## Transcription elongation regulator 1 (tcerg1a) in Danio rerio

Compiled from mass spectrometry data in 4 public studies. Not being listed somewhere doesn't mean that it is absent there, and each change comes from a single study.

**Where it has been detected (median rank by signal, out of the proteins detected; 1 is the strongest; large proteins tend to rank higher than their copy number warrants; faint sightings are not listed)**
PAC2 cells	#2000 of 6400 (1 study)
liver	#2700 of 5200 (1 study)
embryo	#3500 of 7700 (1 study)
larval trunk	#3500 of 5700 (1 study)